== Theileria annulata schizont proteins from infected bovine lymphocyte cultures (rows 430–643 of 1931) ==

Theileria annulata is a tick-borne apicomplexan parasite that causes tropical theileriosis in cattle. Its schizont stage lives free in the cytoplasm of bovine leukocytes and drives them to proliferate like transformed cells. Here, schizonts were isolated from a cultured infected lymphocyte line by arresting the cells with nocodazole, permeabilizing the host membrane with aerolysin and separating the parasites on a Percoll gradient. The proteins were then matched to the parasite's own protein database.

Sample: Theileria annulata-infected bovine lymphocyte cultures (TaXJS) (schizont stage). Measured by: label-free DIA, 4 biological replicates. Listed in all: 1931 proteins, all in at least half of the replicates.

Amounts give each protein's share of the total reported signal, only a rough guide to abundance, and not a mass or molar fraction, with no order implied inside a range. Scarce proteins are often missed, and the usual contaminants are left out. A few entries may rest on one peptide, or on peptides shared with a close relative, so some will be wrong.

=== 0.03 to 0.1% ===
Gene	Description
TA02545	Carbamoyl phosphate synthase II, putative
TA03225	T-complex protein 1 subunit alpha
TA05300	Polyphosphoinositol binding protein, putative
TA05325	methionine--tRNA ligase
TA06675	Uncharacterized protein
TA07345	Pescadillo homolog
TA07800	FACT complex subunit
TA08175	Phosphatidylinositol 4-kinase, putative
TA08350	Serine/threonine-protein phosphatase
TA08420	V-type proton ATPase subunit
TA08440	Uncharacterized protein
TA08450	Vacuolar proton pump subunit B
TA08609	Signal peptidase, putative
TA08650	Protein SEY1 homolog
TA08665	60S ribosomal protein L44, putative
TA09295	Exonuclease 1
TA09435	Theileria-specific sub-telomeric protein, SVSP family, putative
TA09680	sphingomyelin phosphodiesterase
TA09745	RING-type domain-containing protein
TA09895	Sugar phosphate transporter domain-containing protein
TA10100	RNA-binding protein, putative
TA10260	Nucleoporin, putative
TA10370	H(+)-transporting two-sector ATPase
TA11175	16S rRNA (uracil(1498)-N(3))-methyltransferase
TA11220	RNAse L inhibitor protein, putative
TA11345	Proteasome subunit alpha type
TA11850	Proteasome regulatory subunit, putative
TA12060	60S ribosomal protein l37, putative
TA12365	Thioredoxin, putative
TA12425	Eukaryotic translation initiation factor 3 subunit K
TA12600	Uncharacterized protein
TA12745	Lon protease homolog 2, mitochondrial, putative
TA12755	Small nuclear ribonucleoprotein associated protein b, putative
TA13260	Oxoglutarate/malate translocator protein, putative
TA14670	ENTH domain-containing protein
TA15700	26S proteasome ATPase subunit (Rpt6A homologue), putative
TA17640	Ras-related gtpase, putative
TA17665	Flagellar associated protein
TA17790	Uncharacterized protein
TA17840	Protein MAK16 homolog
TA18435	Uncharacterized protein
TA18655	Theileria-specific integral membrane protein, putative
TA19475	Membrane protein, putative
TA19800	Phosphotransferase
TA20110	C2H2-type domain-containing protein
TA20230	C3H1-type domain-containing protein
TA20510	Ubiquitin-conjugating enzyme e2, putative
TA20535	Peptidylprolyl isomerase-like protein, putative
TA20640	HSP70 chaperone, putative
TA21215	Nin one binding (NOB1) Zn-ribbon like
TA21405	226S proteasome regulatory particle, putative
TAT_000011700	DEAD box RNA helicase, putative
TAT_000018500	Protein disulfide isomerase, putative
TAT_000027200	Centrin 3, putative
TAT_000032600	p23 (Translationally controlled tumor protein homolog), putative
TAT_000045300	FHA domain-containing protein
TAT_000048700	Conserved protein, thioredoxin-like
TAT_000059800	Tashat3 protein
TAT_000060900	Tash-like protein, putative
TAT_000067200	Cytochrome C oxidase subunit II (COX2 homologue), putative
TAT_000077500	Ankyrin repeats (3 copies)/Ankyrin repeat/Ankyrin repeats (Many copies)/Bromodomain, putative
TAT_000090500	CST complex subunit CTC1
TAT_000102800	AAR2 protein, putative
TAT_000105300	Ms1orf2 protein, putative
TAT_000132800	Single-strand binding protein family
TAT_000144400	Uncharacterized protein
TAT_000149800	1-acylglycerol-3-phosphate O-acyltransferase, putative
TAT_000165200	Guanylate-binding protein, N-terminal domain containing protein, putative
TAT_000166800	cAMP-dependent protein kinase regulatory subunit, putative
TAT_000172100	La domain containing protein, putative
TAT_000173800	Mitochondrial respiratory chain complexes assembly protein (AFG3 homologue), putative
TAT_000176800	UBA domain-containing protein
TAT_000189500	Beta adaptin, putative
TAT_000191200	Falcilysin, putative
TAT_000202600	Cysteine proteinase, putative
TAT_000210300	Uncharacterized protein
TAT_000212600	SfiI-subtelomeric related protein family member
TAT_000218100	Chromodomain protein (HP1-like), putative
TAT_000227200	oxoglutarate dehydrogenase (succinyl-transferring)
TAT_000240200	Bifunctional nuclease, putative
TAT_000242300	Cysteine proteinase, tacP, putative
TAT_000248400	Glucose-6-phosphate isomerase
TAT_000257000	Replication factor, putative
TAT_000260500	NFACT RNA-binding domain-containing protein
TAT_000264000	DDRGK domain containing protein, putative
TAT_000271600	Clathrin light chain
TAT_000280800	Vesicle transport protein
TAT_000283300	Protein MAK16 homolog
TAT_000287100	U5 small nuclear ribonucleoprotein-specific helicase, putative
TAT_000302700	Uncharacterized protein
TAT_000311800	U5 snRNP subunit, putative
TAT_000313500	Splicing factor 3b subunit, putative
TAT_000316300	H(+)-exporting diphosphatase
TAT_000318000	TFIIS helical bundle-like domain containing protein, putative
TAT_000330800	Proteasome subunit alpha type
TAT_000333700	Eukaryotic translation initiation factor 3 subunit M
TAT_000340500	Condensin complex subunit 2
TAT_000343100	Elongation factor 1-gamma, putative
TAT_000356500	GATA-specific transcription factor, putative
TAT_000356800	Heat shock protein (HSP90 homologue), putative
TAT_000383000	Tash protein PEST motif containing protein, putative

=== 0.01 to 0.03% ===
Gene	Protein name
C3VUX0	Copper transport protein
TA03230	LEM3 (Ligand-effect modulator 3) family / CDC50 family
TA04410	Ubiquitin-like domain-containing protein
TA04570	Uncharacterized protein
TA04905	Uncharacterized protein
TA05515	Ankyrin-repeat protein, putative
TA05765	Ubiquitination-mediated degradation component, putative
TA06120	Uncharacterized protein
TA06410	P-type ATPase, putative
TA06555	Co-chaperone (GrpE homologue), putative
TA06600	Transketolase subunit, putative
TA06695	DNA helicase
TA07295	Acetyl-coenzyme A synthetase
TA07895	U4/U6.U5 small nuclear ribonucleoprotein 27kDa protein domain-containing protein
TA08045	RAN-binding protein, putative
TA08615	Prefoldin subunit
TA09070	Spen paralogue and orthologue SPOC C-terminal domain-containing protein
TA09470	Uncharacterized protein
TA09650	Pinin/SDK/MemA protein domain-containing protein
TA09760	Phosphatidylserine decarboxylase, putative
TA10005	Vacuolar protein sorting (Vps) 26 homologue, putative
TA10195	DNA-directed RNA polymerase, subunit (RPB5 homologue), putative
TA10365	Importin subunit alpha
TA10610	RuvB-like helicase
TA10800	Sphingomyelin synthase-like domain-containing protein
TA10945	Ubiquinol-cytochrome C reductase, UQCRX/QCR9 like, putative
TA11650	Uncharacterized protein
TA11735	Eukaryotic translation initiation factor 5B
TA12285	Uncharacterized protein
TA12855	U1/2 small nuclear ribonucleoprotein, putative
TA12925	(Subtelomeric) ABC-transporter family member, putative
TA13410	Actin ii, putative
TA13415	Splicing factor subunit
TA13810	23 kDa piroplasm membrane protein
TA14040	RAP domain-containing protein
TA14075	Proliferating cell nuclear antigen
TA14495	Major Facilitator Superfamily
TA14650	Protein transport protein SEC23
TA14880	asparagine--tRNA ligase
TA15030	Ribosomal protein l7/l12, mitochondrial/apicoplast, putative
TA15100	Isy1-like splicing family, putative
TA16125	Uncharacterized protein
TA16615	Uncharacterized protein
TA16690	Branchpoint-bridging protein
TA17190	Superoxide dismutase
TA17660	Ferrodoxin reductase-like protein, putative
TA18205	NUC153 domain-containing protein
TA18485	Methionine aminopeptidase 2
TA18555	GTP-binding protein, putative
TA19065	Chromatin assembly factor 1 protein, putative
TA19205	Signal recognition particle, putative
TA19315	Proteasome subunit beta
TA19695	MATH domain-containing protein
TA19735	DNA-directed RNA polymerase ii, putative
TA19935	Importin beta-1 subunit, putative
TA20420	t-SNARE coiled-coil homology domain-containing protein
TA20505	Nicalin
TA20890	ATP-dependent protease La (LON) domain containing protein
TA21330	Glycerol-3-phosphate dehydrogenase
TAT_000021600	Mpp10 protein, putative
TAT_000032700	MYND finger containing protein, putative
TAT_000042300	Serine hydroxymethyltransferase
TAT_000043500	Transporter, putative
TAT_000047800	Dopey, N-terminal, putative
TAT_000054200	Transmembrane protein, conserved
TAT_000064900	Trimethylguanosine synthase
TAT_000071100	Cation ATPase, putative
TAT_000099800	Alanine--tRNA ligase
TAT_000103400	Uncharacterized protein
TAT_000108200	Uncharacterized protein
TAT_000143900	ATP-dependent RNA helicase, putative
TAT_000149900	Iron-binding zinc finger CDGSH type, putative
TAT_000153000	DnaJ domain containing protein, putative
TAT_000155200	YOU2-like zinc finger protein, putative
TAT_000161200	Ts-chitose type 23 kDa piroplasm surface-like protein, putative
TAT_000161700	TAFII55 protein conserved region containing protein, putative
TAT_000163600	IMS import disulfide relay-system CHCH-CHCH-like Cx9C domain-containing protein
TAT_000170000	DNA topoisomerase 2
TAT_000179500	Splicing factor 3b subunit 4, putative
TAT_000188500	Uncharacterized protein
TAT_000195700	Uncharacterized protein
TAT_000197000	DNA-directed RNA polymerase 2 subunit, putative
TAT_000199500	G-protein associated signal transduction protein, putative
TAT_000202400	Ubiquitin,putative
TAT_000204000	Histidine phosphatase superfamily (Branch 1), putative
TAT_000204800	RNA polymerase III RPC4, putative
TAT_000220700	26S proteasome regulatory subunit, putative
TAT_000221000	Dcp2, box A domain/NUDIX domain containing protein, putative
TAT_000222100	Hexose transporter (HT1 homologue), putative
TAT_000235400	Splicing factor subunit, putative
TAT_000237500	C2 domain of PTEN tumour-suppressor protein/Formin Homology 2 Domain, putative
TAT_000246500	Uncharacterized protein
TAT_000257200	Tetratricopeptide repeat/TPR repeat, putative
TAT_000260300	Uncharacterized protein
TAT_000275000	Replication factor C subunit 1
TAT_000279000	Synaptic glycoprotein sc2, putative
TAT_000288300	Uncharacterized protein
TAT_000291900	Uncharacterized protein
TAT_000296600	Pre-protein translocase (SEC61 homologue), putative
TAT_000296700	Vacuolar ATP synthase (E subunit), putative
TAT_000318200	DnaJ domain containing protein, putative
TAT_000318800	MIF4G domain containing protein, putative
TAT_000321800	BolA-like protein, putative
TAT_000328500	Kelch motif/Galactose oxidase, central domain/BTB/POZ domain containing protein, putative
TAT_000337800	PCI domain/Proteasome regulatory subunit C-terminal, putative
TAT_000349200	Cytosol aminopeptidase, putative
TAT_000351900	leucine--tRNA ligase
TAT_000353100	Short-chain dehydrogenase/reductase (SDR family member), putative
TAT_000354600	phenylalanine--tRNA ligase
TAT_000356600	Rab GTPase, putative
TAT_000365600	Peptidase, putative
TAT_000368100	Uncharacterized protein
TAT_000381800	Integral membrane protein